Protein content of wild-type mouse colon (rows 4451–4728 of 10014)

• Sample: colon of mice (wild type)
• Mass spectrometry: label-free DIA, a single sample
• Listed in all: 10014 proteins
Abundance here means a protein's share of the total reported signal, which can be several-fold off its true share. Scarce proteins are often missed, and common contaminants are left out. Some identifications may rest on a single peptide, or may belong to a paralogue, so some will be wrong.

Vps13a (Intermembrane lipid transfer protein VPS13A): 24 ppm; Nop14 (Nucleolar protein 14): 24 ppm; Fadd (FAS-associated death domain protein): 24 ppm; Slc29a1 (Equilibrative nucleoside transporter 1): 24 ppm; Pxn (Paxillin): 24 ppm; Ccdc90b (Coiled-coil domain-containing protein 90B, mitochondrial): 24 ppm; Gng11 (Guanine nucleotide-binding protein G(I)/G(S)/G(O) subunit gamma-11): 24 ppm; Ifit2 (Interferon-induced protein with tetratricopeptide repeats 2): 24 ppm; Arhgap18 (Rho GTPase-activating protein 18): 24 ppm; Uqcc1 (Ubiquinol-cytochrome c reductase complex assembly factor 1): 24 ppm; Stambp (STAM-binding protein): 24 ppm; Hsd17b7 (3-keto-steroid reductase/17-beta-hydroxysteroid dehydrogenase 7): 24 ppm; Tmem19 (Transmembrane protein 19): 24 ppm; Trappc6b (Trafficking protein particle complex subunit 6B): 24 ppm; Tppp (Tubulin polymerization-promoting protein): 24 ppm; Trappc13 (Trafficking protein particle complex subunit 13): 24 ppm; Cetn2 (Centrin-2): 24 ppm; Tmub1 (Transmembrane and ubiquitin-like domain-containing protein 1): 24 ppm; Agt (Angiotensinogen): 24 ppm; Daam2 (Disheveled-associated activator of morphogenesis 2): 24 ppm; Psmf1 (Proteasome inhibitor PI31 subunit): 23 ppm; Ythdc2 (3'-5' RNA helicase YTHDC2): 23 ppm; Hexim1 (Protein HEXIM1): 23 ppm; Smg8 (Nonsense-mediated mRNA decay factor SMG8): 23 ppm; Rassf4 (Ras association domain-containing protein 4): 23 ppm; Ncbp3 (Nuclear cap-binding protein subunit 3): 23 ppm.
Fermt3 (Fermitin family homolog 3): 23 ppm; Gnai3 (Guanine nucleotide-binding protein G(i) subunit alpha-3): 23 ppm; Haus1 (HAUS augmin-like complex subunit 1): 23 ppm; Icam4 (Intercellular adhesion molecule 4): 23 ppm; Abraxas2 (BRISC complex subunit Abraxas 2): 23 ppm; Ranbp9 (Ran-binding protein 9): 23 ppm; Ankmy2 (Ankyrin repeat and MYND domain-containing protein 2): 23 ppm; Xpnpep3 (Xaa-Pro aminopeptidase 3): 23 ppm; Slc18a3 (Vesicular acetylcholine transporter): 23 ppm; Custos (Protein CUSTOS): 23 ppm; Slc38a1 (Sodium-coupled neutral amino acid symporter 1): 23 ppm; Brcc3dc (Lys-63-specific deubiquitinase BRCC36-like): 23 ppm; Nr2c2ap (Nuclear receptor 2C2-associated protein): 23 ppm; Gm2a (Ganglioside GM2 activator): 23 ppm; Hmbs (Porphobilinogen deaminase): 23 ppm; Fam118b (Protein FAM118B): 23 ppm; Wdr91 (WD repeat-containing protein 91): 23 ppm; Ptpn23 (Tyrosine-protein phosphatase non-receptor type 23): 23 ppm; Elmo3 (Engulfment and cell motility protein 3): 23 ppm; Sin3a (Paired amphipathic helix protein Sin3a): 23 ppm; Mrpl45 (Large ribosomal subunit protein mL45): 23 ppm; Prune1 (Exopolyphosphatase PRUNE1): 23 ppm; Pdf (Peptide deformylase, mitochondrial): 23 ppm; Rabif (Guanine nucleotide exchange factor MSS4): 23 ppm; Lztfl1 (Leucine zipper transcription factor-like protein 1): 23 ppm; Micos10 (MICOS complex subunit Mic10): 23 ppm.
Uhrf1 (E3 ubiquitin-protein ligase UHRF1): 23 ppm; Ppp1r18 (Phostensin): 23 ppm; Rusf1 (RUS family member 1): 23 ppm; Sema6a (Semaphorin-6A): 23 ppm; Higd2a (HIG1 domain family member 2A): 23 ppm; Ppp4r1 (Serine/threonine-protein phosphatase 4 regulatory subunit 1): 23 ppm; Tsen34 (tRNA-splicing endonuclease subunit Sen34): 23 ppm; Hdhd5 (Haloacid dehalogenase-like hydrolase domain-containing 5): 23 ppm; Serf2 (Small EDRK-rich factor 2): 23 ppm; Dsp (Desmoplakin): 23 ppm; Ccdc51 (Mitochondrial potassium channel): 23 ppm; Exoc2 (Exocyst complex component 2): 23 ppm; Tox (Thymocyte selection-associated high mobility group box protein TOX): 23 ppm; Tspan4 (Tetraspanin-4): 23 ppm; Plxnd1 (Plexin-D1): 23 ppm; Dennd4c (DENN domain-containing protein 4C): 23 ppm; Pomgnt1 (Protein O-linked-mannose beta-1,2-N-acetylglucosaminyltransferase 1): 23 ppm; Nfib (Nuclear factor 1 B-type): 23 ppm; Itprid2 (Protein ITPRID2): 23 ppm; Bet1l (BET1-like protein): 23 ppm; Nol10 (Nucleolar protein 10): 23 ppm; Cplx2 (Complexin-2): 23 ppm; Ptgis (Prostacyclin synthase): 23 ppm; Smap (Small acidic protein): 23 ppm; Epsti1 (Epithelial-stromal interaction protein 1): 23 ppm; Fitm2 (Acyl-coenzyme A diphosphatase FITM2): 23 ppm.
Chrac1 (Chromatin accessibility complex protein 1): 23 ppm; Atr (Serine/threonine-protein kinase ATR): 23 ppm; Cox18 (Cytochrome c oxidase assembly protein COX18, mitochondrial): 23 ppm; Trmt5 (tRNA (guanine(37)-N(1))-methyltransferase): 23 ppm; Ptk2b (Protein-tyrosine kinase 2-beta): 23 ppm; Slc44a4 (Choline transporter-like protein 4): 23 ppm; Ppfia2 (Liprin-alpha-2): 23 ppm; Itfg2 (KICSTOR complex protein ITFG2): 23 ppm; Tmem50b (Transmembrane protein 50B): 23 ppm; Polr2h (DNA-directed RNA polymerases I, II, and III subunit RPABC3): 23 ppm; Tk2 (Thymidine kinase 2, mitochondrial): 23 ppm; Rngtt (mRNA-capping enzyme): 23 ppm; Agfg2 (Arf-GAP domain and FG repeat-containing protein 2): 23 ppm; Exoc6b (Exocyst complex component 6B): 23 ppm; Exoc5 (Exocyst complex component 5): 23 ppm; Cdk6 (Cyclin-dependent kinase 6): 23 ppm; Becn1 (Beclin-1): 23 ppm; Wdr3 (WD repeat-containing protein 3): 23 ppm; Nop10 (H/ACA ribonucleoprotein complex subunit 3): 23 ppm; Tvp23b (Golgi apparatus membrane protein TVP23 homolog B): 23 ppm; Cds1 (Phosphatidate cytidylyltransferase 1): 23 ppm; Syne2 (Nesprin-2): 23 ppm; C18orf32 (UPF0729 protein C18orf32 homolog): 23 ppm; Inpp4b (Type II inositol 3,4-bisphosphate 4-phosphatase): 23 ppm; Rab3c (Ras-related protein Rab-3C): 23 ppm; Oma1 (Metalloendopeptidase OMA1, mitochondrial): 23 ppm.
Rdh10 (Retinol dehydrogenase 10): 23 ppm; Vps50 (Syndetin): 23 ppm; Atp6ap1 (V-type proton ATPase subunit S1): 23 ppm; Mphosph10 (U3 small nucleolar ribonucleoprotein protein MPP10): 23 ppm; Cnot11 (CCR4-NOT transcription complex subunit 11): 23 ppm; Rgs10 (Regulator of G-protein signaling 10): 23 ppm; Trmu (Mitochondrial tRNA-specific 2-thiouridylase 1): 23 ppm; Ddrgk1 (DDRGK domain-containing protein 1): 23 ppm; Fto (Alpha-ketoglutarate-dependent dioxygenase FTO): 23 ppm; Mfsd10 (Major facilitator superfamily domain-containing protein 10): 23 ppm; Rxra (Retinoic acid receptor RXR-alpha): 23 ppm; Apbb1ip (Amyloid beta A4 precursor protein-binding family B member 1-interacting protein): 22 ppm; Ncf2 (Neutrophil cytosol factor 2): 22 ppm; Dnttip1 (Deoxynucleotidyltransferase terminal-interacting protein 1): 22 ppm; Gusb (Beta-glucuronidase): 22 ppm; Thada (tRNA (32-2'-O)-methyltransferase regulator THADA): 22 ppm; Gse1 (Genetic suppressor element 1): 22 ppm; Stk4 (Serine/threonine-protein kinase 4): 22 ppm; Maea (E3 ubiquitin-protein transferase MAEA): 22 ppm; Alg3 (Dol-P-Man:Man(5)GlcNAc(2)-PP-Dol alpha-1,3-mannosyltransferase): 22 ppm; Sephs2 (Selenide, water dikinase 2): 22 ppm; Bak1 (Bcl-2 homologous antagonist/killer): 22 ppm; Pold3 (DNA polymerase delta subunit 3): 22 ppm; Ufd1 (Ubiquitin recognition factor in ER-associated degradation protein 1): 22 ppm; Anapc2 (Anaphase-promoting complex subunit 2): 22 ppm; Dcaf7 (DDB1- and CUL4-associated factor 7): 22 ppm.
Cdk13 (Cyclin-dependent kinase 13): 22 ppm; Arhgef7 (Rho guanine nucleotide exchange factor 7): 22 ppm; Ccdc167 (Coiled-coil domain-containing protein 167): 22 ppm; Imp3 (U3 small nucleolar ribonucleoprotein protein IMP3): 22 ppm; Cldnd1 (Claudin domain-containing protein 1): 22 ppm; Col4a2 (Collagen alpha-2(IV) chain): 22 ppm; Clec2h (C-type lectin domain family 2 member H): 22 ppm; Tor2a (Torsin-2A): 22 ppm; Ggct (Gamma-glutamylcyclotransferase): 22 ppm; Mbd3 (Methyl-CpG-binding domain protein 3): 22 ppm; Cmtm6 (CKLF-like MARVEL transmembrane domain-containing protein 6): 22 ppm; Tprn (Taperin): 22 ppm; Iah1 (Isoamyl acetate-hydrolyzing esterase 1 homolog): 22 ppm; Mapkap1 (Target of rapamycin complex 2 subunit MAPKAP1): 22 ppm; Desi1 (Desumoylating isopeptidase 1): 22 ppm; Card9 (Caspase recruitment domain-containing protein 9): 22 ppm; Pbrm1 (Protein polybromo-1): 22 ppm; Syf2 (Pre-mRNA-splicing factor SYF2): 22 ppm; Nrgn (Neurogranin): 22 ppm; Nemf (Ribosome quality control complex subunit NEMF): 22 ppm; Pcid2 (PCI domain-containing protein 2): 22 ppm; Adcy4 (Adenylate cyclase type 4): 22 ppm; Mcmbp (Mini-chromosome maintenance complex-binding protein): 22 ppm; Gng2 (Guanine nucleotide-binding protein G(I)/G(S)/G(O) subunit gamma-2): 22 ppm; Clasp2 (CLIP-associating protein 2): 22 ppm; Pcgf2 (Polycomb group RING finger protein 2): 22 ppm.
Dpp6 (A-type potassium channel modulatory protein DPP6): 22 ppm; Phf21a (PHD finger protein 21A): 22 ppm; Plekhm2 (Pleckstrin homology domain-containing family M member 2): 22 ppm; Fuom (Fucose mutarotase): 22 ppm; Myom3 (Myomesin-3): 22 ppm; Slc39a7 (Zinc transporter SLC39A7): 22 ppm; Sphk2 (Sphingosine kinase 2): 22 ppm; Cracr2a (EF-hand calcium-binding domain-containing protein 4B): 22 ppm; Fhip2a (FHF complex subunit HOOK interacting protein 2A): 22 ppm; Gsk3a (Glycogen synthase kinase-3 alpha): 22 ppm; Dock6 (Dedicator of cytokinesis protein 6): 22 ppm; Elp2 (Elongator complex protein 2): 22 ppm; Ciao1 (Probable cytosolic iron-sulfur protein assembly protein CIAO1): 22 ppm; Tra2b (Transformer-2 protein homolog beta): 22 ppm; Trafd1 (TRAF-type zinc finger domain-containing protein 1): 22 ppm; Gins4 (DNA replication complex GINS protein SLD5): 22 ppm; Alox15 (Polyunsaturated fatty acid lipoxygenase ALOX15): 22 ppm; Rrm2 (Ribonucleoside-diphosphate reductase subunit M2): 22 ppm; Atp6v0a1 (V-type proton ATPase 116 kDa subunit a 1): 22 ppm; Chmp2b (Charged multivesicular body protein 2b): 22 ppm; Map3k4 (Mitogen-activated protein kinase kinase kinase 4): 22 ppm; Hnf1a (Hepatocyte nuclear factor 1-alpha): 22 ppm; Mrps33 (Small ribosomal subunit protein mS33): 22 ppm; Gpn1 (GPN-loop GTPase 1): 22 ppm; R3hcc1l (Coiled-coil domain-containing protein R3HCC1L): 22 ppm; Tspan14 (Tetraspanin-14): 22 ppm.
Myo18a (Unconventional myosin-XVIIIa): 22 ppm; Prtn3 (Myeloblastin): 22 ppm; Fntb (Protein farnesyltransferase subunit beta): 22 ppm; Med17 (Mediator of RNA polymerase II transcription subunit 17): 22 ppm; Chp2 (Calcineurin B homologous protein 2): 22 ppm; Entpd1 (Ectonucleoside triphosphate diphosphohydrolase 1): 22 ppm; Ndufaf7 (Protein arginine methyltransferase NDUFAF7, mitochondrial): 22 ppm; Cfh (Complement factor H): 22 ppm; Them6 (Protein THEM6): 22 ppm; Fcgr2 (Low affinity immunoglobulin gamma Fc region receptor II): 22 ppm; Id1 (DNA-binding protein inhibitor ID-1): 22 ppm; Kdsr (3-ketodihydrosphingosine reductase): 22 ppm; Mmaa (Methylmalonic aciduria type A homolog, mitochondrial): 22 ppm; Nek6 (Serine/threonine-protein kinase Nek6): 22 ppm; Naaa (N-acylethanolamine-hydrolyzing acid amidase): 22 ppm; Egfr (Epidermal growth factor receptor): 22 ppm; Cdx1 (Homeobox protein CDX-1): 22 ppm; Gpc4 (Glypican-4): 22 ppm; Matn2 (Matrilin-2): 22 ppm; Adar (Double-stranded RNA-specific adenosine deaminase): 22 ppm; Osbpl2 (Oxysterol-binding protein-related protein 2): 22 ppm; Cnst (Consortin): 22 ppm; Dpp8 (Dipeptidyl peptidase 8): 22 ppm; Lipa (Lysosomal acid lipase/cholesteryl ester hydrolase): 22 ppm; Rbp4 (Retinol-binding protein 4): 21 ppm; Cox15 (Heme A synthase COX15): 21 ppm.
C2orf88 (Small membrane A-kinase anchor protein): 21 ppm; Ccnd1 (G1/S-specific cyclin-D1): 21 ppm; Sod3 (Extracellular superoxide dismutase [Cu-Zn]): 21 ppm; Epha2 (Ephrin type-A receptor 2): 21 ppm; Odr4 (Protein odr-4 homolog): 21 ppm; Ambp (Protein AMBP): 21 ppm; Fmr1 (Fragile X messenger ribonucleoprotein 1): 21 ppm; Pip4k2c (Phosphatidylinositol 5-phosphate 4-kinase type-2 gamma): 21 ppm; Spats2 (Spermatogenesis-associated serine-rich protein 2): 21 ppm; Camk1d (Calcium/calmodulin-dependent protein kinase type 1D): 21 ppm; Mypn (Myopalladin): 21 ppm; Zc2hc1a (Zinc finger C2HC domain-containing protein 1A): 21 ppm; Cdc42ep1 (Cdc42 effector protein 1): 21 ppm; Ccdc12 (Coiled-coil domain-containing protein 12): 21 ppm; Dusp12 (Dual specificity protein phosphatase 12): 21 ppm; Sowahc (Ankyrin repeat domain-containing protein SOWAHC): 21 ppm; Tbl3 (Transducin beta-like protein 3): 21 ppm; Slc4a4 (Electrogenic sodium bicarbonate cotransporter 1): 21 ppm; Ap1s2 (AP-1 complex subunit sigma-2): 21 ppm; Ncf1 (Neutrophil cytosol factor 1): 21 ppm; Acp5 (Tartrate-resistant acid phosphatase type 5): 21 ppm; Atp7a (Copper-transporting ATPase 1): 21 ppm; Col2a1 (Collagen alpha-1(II) chain): 21 ppm; Rabl6 (Rab-like protein 6): 21 ppm; Cmss1 (Protein CMSS1): 21 ppm; Cwc22 (Pre-mRNA-splicing factor CWC22 homolog): 21 ppm.
Lyrm2 (LYR motif-containing protein 2): 21 ppm; Dock7 (Dedicator of cytokinesis protein 7): 21 ppm; Ccdc134 (Coiled-coil domain-containing protein 134): 21 ppm; Clpb (Mitochondrial disaggregase): 21 ppm; Fhl3 (Four and a half LIM domains protein 3): 21 ppm; Armc6 (Armadillo repeat-containing protein 6): 21 ppm; Pik3ca (Phosphatidylinositol 4,5-bisphosphate 3-kinase catalytic subunit alpha isoform): 21 ppm; Scly (Selenocysteine lyase): 21 ppm; P3h4 (Endoplasmic reticulum protein SC65): 21 ppm; Acbd5 (Acyl-CoA-binding domain-containing protein 5): 21 ppm; Ptdss1 (Phosphatidylserine synthase 1): 21 ppm; Entpd4 (Ectonucleoside triphosphate diphosphohydrolase 4): 21 ppm; Dguok (Deoxyguanosine kinase, mitochondrial): 21 ppm; Stim2 (Stromal interaction molecule 2): 21 ppm; Pitpnm3 (Membrane-associated phosphatidylinositol transfer protein 3): 21 ppm; Nop53 (Ribosome biogenesis protein NOP53): 21 ppm; Rragc (Ras-related GTP-binding protein C): 21 ppm; Fabp7 (Fatty acid-binding protein, brain): 21 ppm; Ubp1 (Upstream-binding protein 1): 21 ppm; Fam3a (Protein FAM3A): 21 ppm; Cd82 (CD82 antigen): 21 ppm; Stfa1 (Stefin-1): 21 ppm; Sgcd (Delta-sarcoglycan): 21 ppm; Prkaa2 (5'-AMP-activated protein kinase catalytic subunit alpha-2): 21 ppm; Lamb3 (Laminin subunit beta-3): 21 ppm; Cks1b (Cyclin-dependent kinases regulatory subunit 1): 21 ppm.
Atg12 (Ubiquitin-like protein ATG12): 21 ppm; Rnf7 (RING-box protein 2): 21 ppm; Gps2 (G protein pathway suppressor 2): 21 ppm; Tnrc6c (Trinucleotide repeat-containing gene 6C protein): 21 ppm; Icoslg (ICOS ligand): 21 ppm; Gdpgp1 (GDP-D-glucose phosphorylase 1): 21 ppm; Tle5 (TLE family member 5): 21 ppm; Sfxn2 (Sideroflexin-2): 21 ppm; Inppl1 (Phosphatidylinositol 3,4,5-trisphosphate 5-phosphatase 2): 21 ppm; Slc26a1 (Sulfate anion transporter 1): 21 ppm; Cwh43 (PGAP2-interacting protein): 21 ppm; Pde9a (High affinity cGMP-specific 3',5'-cyclic phosphodiesterase 9A): 21 ppm; Sap30l (Histone deacetylase complex subunit SAP30L): 21 ppm; Irag2 (Inositol 1,4,5-triphosphate receptor associated 2): 21 ppm; Amacr (Alpha-methylacyl-CoA racemase): 21 ppm; Pank4 (4'-phosphopantetheine phosphatase): 21 ppm; Gabarapl1 (Gamma-aminobutyric acid receptor-associated protein-like 1): 21 ppm; Rbm7 (RNA-binding protein 7): 21 ppm.